== Drosophila melanogaster Retinoid-inducible serine carboxypeptidase (hiro) [Q9W0N8] ==

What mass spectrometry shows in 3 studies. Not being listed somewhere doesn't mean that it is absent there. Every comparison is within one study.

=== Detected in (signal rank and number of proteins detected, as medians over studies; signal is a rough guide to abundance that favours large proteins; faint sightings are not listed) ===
- larva  no. 2100 of 5100 (2 studies, 2000 to 2100)
- prepupa  no. 3100 of 6900 (1 study)

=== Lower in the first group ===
- P. entomophila infection (6 h) vs uninfected — dissected guts of adult male Drosophila melanogaster — 1.7× (n=5)
- P. entomophila infection (16 h) vs uninfected — dissected guts of adult male Drosophila melanogaster — 2× (n=5)